Title: Tubulin beta-4 chain (P09652) in Gallus gallus

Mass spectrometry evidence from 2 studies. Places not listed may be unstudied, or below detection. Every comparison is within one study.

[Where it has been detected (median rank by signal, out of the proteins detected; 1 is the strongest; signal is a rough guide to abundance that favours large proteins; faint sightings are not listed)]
DT40 cells [no. 520 of 6100 (1 study)]
midbrain [no. 630 of 5800 (1 study)]

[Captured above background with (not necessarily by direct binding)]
anti-GFP pull-down of PCM1-GFP vs IgG control pull-down — pull-downs of centriolar satellites from sucrose gradient fractions of chicken DT40 cells expressing PCM1-GFP — 3.5-fold (n=5)
anti-GFP pull-down of PCM1-GFP vs IgG control pull-down, in CEP152 knockout cells — pull-downs of centriolar satellites from sucrose gradient fractions of chicken CEP152 knockout DT40 cells expressing PCM1-GFP — 8.8-fold (n=3)